== MAPKAPK5, MAPK activated protein kinase 5, Canis lupus [F1PBJ8] ==

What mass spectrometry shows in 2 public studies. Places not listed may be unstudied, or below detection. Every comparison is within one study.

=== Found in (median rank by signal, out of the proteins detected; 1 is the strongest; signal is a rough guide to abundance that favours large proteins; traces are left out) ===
* mammary tumor | no. 310 of 2000 (1 study)

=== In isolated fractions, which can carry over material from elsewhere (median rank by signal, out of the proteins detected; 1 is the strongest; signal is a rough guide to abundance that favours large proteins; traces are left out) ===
* cecum, mucus | no. 74 of 2700 (1 study)
* distal colon, mucus | no. 140 of 3600 (1 study)
* proximal colon, mucus | no. 160 of 3200 (1 study)
* ileum, mucus | no. 180 of 3100 (1 study)
* jejunum, mucus | no. 260 of 3500 (1 study)
* duodenum, mucus | no. 320 of 3300 (1 study)